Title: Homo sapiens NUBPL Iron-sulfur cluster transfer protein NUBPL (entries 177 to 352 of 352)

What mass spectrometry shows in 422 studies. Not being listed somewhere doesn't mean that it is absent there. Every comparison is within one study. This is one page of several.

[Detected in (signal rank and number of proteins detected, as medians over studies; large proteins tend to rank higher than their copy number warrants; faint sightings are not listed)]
* PSN1 cells; #4600 of 8900 (1 study)
* Calu-3 cells (Homo sapiens with Severe acute respiratory syndrome coronavirus 2); #4300 of 7400 (3 studies, 3300 to 4300)
* lymphoma cell lines; #4700 of 9100 (1 study)
* A549-ACE2 cells; #4000 of 6300 (1 study)
* OVCAR-8 cells; #4000 of 6300 (2 studies, 3600 to 4300)
* intestinal epithelial cell monolayers; #3700 of 5500 (1 study)
* Hs 578T cells; #3800 of 5800 (1 study)
* lung; #5000 of 9800 (2 studies, 4800 to 5200)
* renal proximal tubular epithelial cells (Homo sapiens with BK polyomavirus); #4400 of 7500 (1 study)
* renal proximal tubular epithelial cells; #4400 of 7500 (1 study)
* A549 cells; #4400 of 7500 (12 studies, middle half 3700 to 4800)
* memory T cells; #3800 of 5500 (1 study)
* articular chondrocytes; #4400 of 7200 (1 study)
* MFM223 and MDA-MB-231 cells; #4300 of 6900 (1 study)
* dermal fibroblasts; #4100 of 6400 (3 studies, 2500 to 4600)
* synovial fibroblasts; #4000 of 6000 (1 study)
* CD4+ T cells; #4500 of 7700 (1 study)
* MDA-MB-231 cells; #4600 of 7900 (6 studies, 1900 to 5800)
* AML cells; #3900 of 5700 (1 study)
* HaCaT cells (Homo sapiens with Human alphaherpesvirus 1); #4000 of 5800 (1 study)
* PANC-1 cells; #4800 of 8400 (1 study)
* prostate cancer organoids; #4400 of 7100 (1 study)
* HFFF-TERT fibroblasts (Homo sapiens with Human betaherpesvirus 5); #4400 of 7000 (2 studies, 3900 to 4900)
* pericytes; #4200 of 6500 (1 study)
* iPSC-derived endothelial cells; #4300 of 6700 (1 study)
* embryonic stem cells; #5100 of 9300 (2 studies, 4100 to 6000)
* Flp-In 293 cells; #4600 of 7700 (1 study)
* jejunal enteroids; #4300 of 6700 (1 study)
* osteosarcoma cells; #4500 of 7100 (1 study)
* SK-MEL-2 cells; #4300 of 6600 (1 study)
* Merkel cell carcinoma xenograft tumor (Homo sapiens with Mus musculus); #5500 of 11000 (1 study)
* A549-hACE2 cells; #4400 of 6700 (1 study)
* iPSC-derived cardiac cells; #4400 of 6800 (1 study)
* skin organoid epidermis; #4500 of 7100 (1 study)
* A549-hACE2 cells (Homo sapiens with Severe acute respiratory syndrome coronavirus 2); #4400 of 6700 (1 study)
* SW480 cells; #5000 of 8200 (2 studies, 4600 to 5300)
* brain; #4400 of 6300 (1 study)
* pericytes (Homo sapiens with Severe acute respiratory syndrome coronavirus 2); #4400 of 6500 (1 study)
* pancreatic cancer cells; #4300 of 6300 (1 study)
* OECM-1 cells; #4500 of 6700 (1 study)
* pancreatic tumor; #5000 of 8200 (2 studies, 4800 to 5300)
* bone marrow mesenchymal stem cells; #4700 of 7100 (1 study)
* SH-SY5Y cells; #5400 of 9400 (5 studies, 3800 to 5900)
* pericytes (Homo sapiens with Human immunodeficiency virus 1 with Severe acute respiratory syndrome coronavirus 2); #4500 of 6500 (1 study)
* A2780 cells; #4800 of 7300 (1 study)
* COR-L24 cells; #5200 of 8500 (1 study)
* HCT116 cells; #5000 of 7800 (9 studies, middle half 4300 to 5700)
* WM239A cells; #4800 of 7200 (1 study)
* giant cell tumor of bone cells; #4700 of 7000 (1 study)
* H460 cells; #4600 of 6500 (1 study)
* JJN-3 cells; #5200 of 8400 (1 study)
* HEK293 Flp-In cells; #5200 of 8400 (1 study)
* HAP1 cells; #4800 of 7200 (5 studies, 3700 to 5800)
* iPSC-derived neural cells; #5200 of 8300 (1 study)
* NCI-H929 cells; #5200 of 8500 (1 study)
* induced pluripotent stem cells; #5200 of 8500 (4 studies, 3600 to 6300)
* MEL202 R625G-DEG cells; #5100 of 7900 (1 study)
* 1BR3-hTERT cells; #4900 of 7400 (1 study)
* HaCaT cells; #5300 of 8400 (3 studies, 4000 to 5400)
* OV231 cells; #4900 of 7200 (1 study)
* D283 Med cells; #5700 of 9600 (1 study)
* mesenchymal stem cells; #5000 of 7500 (1 study)
* iPSC-derived neuronal cells; #5200 of 7600 (1 study)
* ARPE-19 cells; #5500 of 8300 (1 study)
* TT cells; #5500 of 8100 (1 study)
* SW620 cells; #5500 of 7900 (1 study)
* embryoid bodies; #6000 of 9500 (1 study)
* foreskin fibroblasts; #5900 of 9000 (1 study)
* Flp-In T-REx 293 cells; #5800 of 8300 (1 study)
* LS180 cells; #6700 of 11000 (1 study)
* HT-1080 cells; #6100 of 8900 (1 study)
* U2OS cells; #6300 of 9300 (2 studies, 5700 to 6900)
* MDA-MB-468 cells; #6800 of 11000 (1 study)
* head and neck squamous cell carcinoma tumor; #6400 of 9200 (1 study)

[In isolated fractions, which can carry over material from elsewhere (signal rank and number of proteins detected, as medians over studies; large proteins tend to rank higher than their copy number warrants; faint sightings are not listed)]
* substantia nigra, synaptosomes; #280 of 1100 (1 study)
* skeletal muscle, mitochondria-enriched fraction; #310 of 1100 (1 study)
* kidney tubulointerstitium, extracellular matrix-enriched fraction; #430 of 1500 (1 study)
* HEK293T cells, mitochondria; #690 of 2800 (1 study)
* HEK293 cells, mitochondria; #1100 of 4800 (2 studies, 710 to 1500)
* Huh7 cells, cytoplasm; #1600 of 5700 (1 study)

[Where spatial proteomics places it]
* mitochondrion; NCI-H1975 cells, NCI-H2009 cells, Flp-In 293 cells, MRC-5 cells, HFFF2 cells, fibroblasts, U2OS cells, HEK293 cells, SGBS adipocytes, iPSC-CMs, CFBE41o- cells, A549 cells

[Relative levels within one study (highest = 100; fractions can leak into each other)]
* prostate cancer cell lines 100, autonomic ganglia cancer cell lines 90, upper aerodigestive tract cancer cell lines 81, thyroid cancer cells 77, down to biliary tract cancer cell lines 19
* T47D cells 100, HCC1419 cells 89, MDA-MB-157 cells 63, HCC1143 cells 61, down to SUM149PT cells 45
* HCC1937 cells 100, SUM185PE cells 72, MDA-MB-453 cells 65, MDA-MB-231 cells 58, down to HCC1599 cells 47
* T47D cells 100, HCC1937 cells 5
* NALM-16 cells 100, ALL-PO cells 87, Kasumi-10 cells 85, BE-13 cells 82, down to NALM-6 cells 36
* HepG2 cells 100, Huh7 cells 81, SNU-182 cells 32, PLC/PRF/5 cells 15, down to HLE cells 5
* HPAC cells 100, Panc 10.05 cells 53, AsPC-1 cells 33, MIA PaCa-2 cells 19, down to SW1990 cells 2
* HepG2 cells 100, Huh7 cells 80, SNU-182 cells 32, PLC/PRF/5 cells 15, down to HLE cells 5
* fractions of neural stem cells: whole 100, cytosol 94, nucleus 43
* fractions of MDA-MB-231 cells: motile vesicles 100, large extracellular vesicles 84, blebbisomes 70, small extracellular vesicles 43

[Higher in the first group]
* human 1BR3-hTERT immortalized fibroblasts; 6 Gy irradiation (48 h) vs untreated, in PBRM1 knockout cells: 1.4x (n=2)
* human A549-ACE2 cells; DZNep vs vehicle, SARS-CoV infected: quantified only in SARS-CoV DZNep (n=4)
* human bone marrow-derived mesenchymal stromal cells expanded in culture; adipogenic differentiation (14 days) vs undifferentiated: 2.2x (n=5)
* human neocortex-derived neuroepithelial stem cell cultures; 30 days of differentiation vs undifferentiated stem cells: 4.9x (n=3)
* human neocortex-derived neuroepithelial stem cell cultures; 60 days of differentiation vs undifferentiated stem cells: 7.9x (n=3)
* human neocortex-derived neuroepithelial stem cell cultures; 90 days of differentiation vs undifferentiated stem cells: 8x (n=3)
* human neocortex-derived neuroepithelial stem cell cultures; 120 days of differentiation vs undifferentiated stem cells: 5.8x (n=2)
* adipocytes differentiated in culture from stromal vascular fraction cells of human subcutaneous adipose tissue; rosiglitazone vs solvent control: 3.6x (n=7)
* embryoid bodies differentiated from human H9 embryonic stem cells vs human H9 embryonic stem cells; embryoid body differentiation vs undifferentiated stem cells: 1.4x (n=3)
* embryoid bodies differentiated from human HS980 embryonic stem cells vs human HS980 embryonic stem cells; embryoid body differentiation vs undifferentiated stem cells: 1.5x (n=3)
* human HMC3 microglial cells; narciclasine (24 h) vs DMSO: 1.5x (n=3)
* proliferative early-passage human IMR90 lung fibroblasts; Inflachromene (5 days) vs untreated: 1.5x (n=3)
* human iPSC-derived cells carrying doxycycline-inducible NGN2, cultured feeder-free; day 14 of neuronal induction vs undifferentiated iPSCs: 2x (n=3)
* human iPSC-derived cardiomyocytes; day 60 vs day 5 of maturation, wild type: 13x (n=3)
* human iPSC-derived cardiomyocytes; day 60 vs day 5 of maturation, cTnC D65A mutant: 21x (n=3)
* human induced pluripotent stem cells differentiated into keratinocytes in culture; day 17 of differentiation vs day 0: 2x (n=5)
* human Ff-I01 iPSCs differentiated into hepatocyte-like cells in 2D culture; day 11 of differentiation vs day 0 iPSCs: 1.5x (n=3)
* human Ff-I01 iPSCs differentiated into hepatocyte-like cells in 2D culture; day 13 of differentiation vs day 0 iPSCs: 2.1x (n=3)
* human Ff-I01 iPSCs differentiated into hepatocyte-like cells in 2D culture; day 17 of differentiation vs day 0 iPSCs: 3x (n=2)
* human Ff-I01 iPSCs differentiated into hepatocyte-like cells in 2D culture; day 21 of differentiation vs day 0 iPSCs: 1.8x (n=3)
* immortalized human KM155C25 skeletal muscle satellite cells; differentiation day 2 (48 h) vs proliferating myoblasts (day -1): 1.4x (n=3)
* immortalized human KM155C25 skeletal muscle satellite cells; differentiation day 3 (72 h) vs proliferating myoblasts (day -1): 1.4x (n=3)
* left ventricular myocardium of human hearts; HFrEF without right ventricular dysfunction vs non-failing donor hearts: 1.6x (n=10)
* left ventricular myocardium of human hearts; HFrEF with right ventricular dysfunction vs non-failing donor hearts: 1.5x (n=10)
* human MCF7 breast cancer cells; STARD7 shRNA knockdown vs control shRNA: 1.5x (n=3)
* human MCF-7 breast cancer cells; human plasma-like medium vs conventional DMEM, both in 2D culture: 1.7x (n=4)
* human MCF7 breast cancer cells; long-term estrogen-deprived (LTED) vs parental, both serum-starved and unstimulated: 1.7x (n=3)
* human MCF7 breast cancer cells; long-term estrogen-deprived (LTED) cells in their own estrogen-free medium vs parental cells in normal medium: 1.8x (n=3)
* human MCF7 breast cancer cells; long-term estrogen deprivation vs parental regular medium: 1.7x (n=3)
* human MDA-MB-231 breast cancer cells; palbociclib (7 days) vs DMSO, in serum-containing medium: 1.7x (n=2)
* human MDA-MB-231 breast cancer cells; palbociclib (7 days) vs DMSO, serum-free medium for the last 24 h: 1.8x (n=3)
* human NB1 neuroblastoma cells; ALKAL2 with lorlatinib vs ALKAL2 alone, 24 h: 1.3x (n=2)
* laser-microdissected cells from formalin-fixed prostate tissue of a patient with signet ring cell carcinoma; signet ring carcinoma cells vs non-cancerous epithelial cells: 1.8x (n=3)
* human ReNcell neural stem cells differentiated into neurons; day 8 vs day 0 of neuronal induction, 2D culture: 1.8x (n=2)
* human ReNcell neural stem cells differentiated into neurons; day 18 vs day 0 of neuronal induction, 2D culture: 2x (n=2)
* human ReNcell neural stem cells differentiated into neurons; day 3 vs day 0 of neuronal induction, 3D culture: 1.6x (n=2)
* human ReNcell neural stem cells differentiated into neurons; day 8 vs day 0 of neuronal induction, 3D culture: 1.9x (n=2)
* human ReNcell neural stem cells differentiated into neurons; day 18 vs day 0 of neuronal induction, 3D culture: 2.2x (n=2)
* right ventricular myocardium of human hearts; HFrEF without right ventricular dysfunction vs non-failing donor hearts: 1.6x (n=10)
* right ventricular myocardium of human hearts; HFrEF with right ventricular dysfunction vs non-failing donor hearts: 1.5x (n=10)
* human SH-SY5Y neuroblastoma cells; retinoic acid in 10% FBS for 6 days vs undifferentiated: 2.2x (n=3)
* human SH-SY5Y neuroblastoma cells; retinoic acid then retinoic acid plus TPA in 10% FBS for 6 days vs undifferentiated: 2.6x (n=3)
* human SH-SY5Y neuroblastoma cells; retinoic acid in 3% FBS for 6 days vs undifferentiated: 2.7x (n=3)
* human SH-SY5Y neuroblastoma cells; retinoic acid then retinoic acid plus TPA in 3% FBS for 6 days vs undifferentiated: 2.5x (n=3)
* human SH-SY5Y neuroblastoma cells; differentiation for 10 days vs undifferentiated, wild type: 1.9x (n=3)
* human SUM159 breast cancer cells; MZ1-resistant vs parental: 1.8x (n=4)
* PMA-differentiated human THP-1 macrophages; MVA infection (12 h) vs mock-infected (12 h): 1.5x (n=2)
* PMA-differentiated human THP-1 macrophages; MVA infection with cytosine arabinoside (12 h) vs mock-infected (12 h): 1.5x (n=2)

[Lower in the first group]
* human A549 cells; NS1 G184R vs NS1 G184 virus (dsRNA-binding mutant, F103/M106 background): quantified only in dsRBD mutant FM G184 (n=6)
* human ASC/TERT1 adipose-derived mesenchymal stem cells carrying an empty vector; osteogenic induction for 14 days vs growth medium (day 0), mock control cells: 3.5x (n=3)
* primary B cells isolated from human peripheral blood and cultured; EBV infection (4 days) vs uninfected: 1.3x (n=3)
* primary B cells isolated from human peripheral blood and cultured; EBV infection (7 days) vs uninfected: 1.3x (n=3)
* human BxPC-3 pancreatic ductal adenocarcinoma cells; RS-35d (20 µM, 24 h) vs DMSO vehicle: 18x (n=3)
* human C3A hepatocellular carcinoma cells; 3D culture vs 2D culture: 3.1x (n=3)
* colon mucosa from surgical resections of humans; inflamed Crohn's disease vs non-IBD control: 1.8x (n=8)
* differentiated epithelial cells of human colon organoids grown in vitro vs stem cells of human colon organoids grown in vitro; differentiated cells vs stem cells: 1.6x (n=3)
* colorectal carcinoma tissue vs colorectal adenoma tissue; colorectal cancer vs adenoma: 2.2x (n=30)
* human HEK293 cells; COX6B1 knockout vs wild type: 2.5x (n=3)
* human HEK293 cells; ATP5F1B knockout vs wild type: 2.1x (n=3)
* mitoplasts from human HEK293 cells; ATPAF1, ATPAF2 and FMC1 triple knockout vs wild type: 1.6x (n=2)
* human HEK293T cells; chronic heat stress 39 °C for 1 day vs 37 °C, Hsp90α knockout: 1.7x (n=3)
* CD34-positive hematopoietic stem cells from mobilized peripheral blood of healthy donors, expanded in vitro; 14 days on 2D polystyrene vs day 0: 6x (n=4)
* CD34-positive hematopoietic stem cells from mobilized peripheral blood of healthy donors, expanded in vitro; 14 days on 3D PDMS scaffolds vs day 0: 3.9x (n=4)
* human induced pluripotent stem cells 201B7 vs human dermal fibroblasts HDF1388 in culture; iPSC 201B7 vs parental dermal fibroblasts: 1.9x (n=3)
* laser-microdissected inner epidermis (excluding stratum corneum) of human skin biopsies; lesional vs non-lesional skin of psoriasis patients: 1.6x (n=8)
* human KOLF2.1J iPSCs differentiated into neurons in culture; day 7 of neuronal differentiation vs undifferentiated iPSCs: 1.6x (n=5)
* liver tissue from patients with hepatocellular carcinoma; hepatocellular carcinoma tumor vs adjacent non-tumor tissue: 2.2x (n=124)
* formalin-fixed paraffin-embedded liver tissue from patients with hepatocellular carcinoma; lymphocyte-rich hepatocellular carcinoma vs adjacent normal tissue: 1.9x (n=13)
* RIPA-insoluble protein fraction of human liver tissue; severe alcohol-related hepatitis vs healthy liver: 3.8x (n=11)
* human MDA-MB-231 breast cancer cells; CASP3 shRNA vs scrambled shRNA, 3 days after transduction: 1.3x (n=2)
* human MDA-MB-231 triple-negative breast cancer cells; TR-57 (150 nM, 48 h) vs DMSO vehicle: 2.8x (n=11)
* human RPE1 cells arrested in G1 with palbociclib; palbociclib alone (enlarged) vs palbociclib plus Torin1 for 6 days: 1.7x (n=3)
* human SEM B-cell acute lymphoblastic leukemia cells carrying an auxin-inducible degron on CTCF; CTCF degradation by IAA (48 h) vs untreated: 1.4x (n=3)
* human SKOV3-IP1 ovarian cancer cells; 500 nM decitabine vs untreated: 2.9x (n=3)
* tissue-engineered human veins; reconditioning with whole blood vs decellularized: 1.8x (n=15)

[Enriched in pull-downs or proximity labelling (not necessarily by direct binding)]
* anti-FLAG pull-downs from human Huh7 cells; ATG7(2) pull-down vs empty vector pull-down: 2x (n=3)
* anti-FLAG pull-downs from human Huh7 cells; ATG7(2) pull-down vs uninduced control pull-down: 2.2x (n=3)
* anti-His magnetic bead pull-downs from lysates of human Huh7 cells; His-VHHp62 pull-down vs beads without VHHp62: 2.1x (n=3)

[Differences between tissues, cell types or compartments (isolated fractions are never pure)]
* Homo sapiens CD4+ T cells; membrane/organelle fraction vs cytosol, resting cells: 2.4x higher (n=3)
* Homo sapiens; cultured fibroblasts vs cultured keratinocytes: 2.9x lower (n=5)
* Homo sapiens; HepG2 cells vs PH5CH hepatocytes: 8.2x higher (n=3)
* extracellular vesicles from human MDA-MB-231 breast cancer cells; MoVes vs small EVs: 2.4x higher (n=3)
* human neural stem cells; nucleus vs whole cell input: 2.2x lower (n=4)
* human neural stem cells; nucleus vs cytosol: 2.1x lower (n=4)
* Homo sapiens; ductal organoids vs exocrine tissue: 2.9x lower (n=2)